## nono (Non-POU domain-containing octamer-binding protein), Danio rerio

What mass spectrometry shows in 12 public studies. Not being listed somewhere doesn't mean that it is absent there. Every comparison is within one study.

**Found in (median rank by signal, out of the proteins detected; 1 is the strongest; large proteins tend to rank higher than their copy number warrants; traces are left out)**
PAC2 cells | no. 450 of 6400 (1 study)
larva | no. 220 of 1300 (1 study)
endothelial cells | no. 370 of 2000 (1 study)
embryo | no. 630 of 2700 (2 studies, 450 to 820)
ventricle | no. 910 of 5000 (1 study)
atrium | no. 940 of 5300 (1 study)
larval trunk | no. 1100 of 5700 (1 study)
heart atrium | no. 530 of 830 (1 study)
liver | no. 1400 of 5200 (1 study)
testis | no. 690 of 1100 (1 study)
sperm | no. 1600 of 4700 (1 study)
eye | no. 1700 of 2700 (1 study)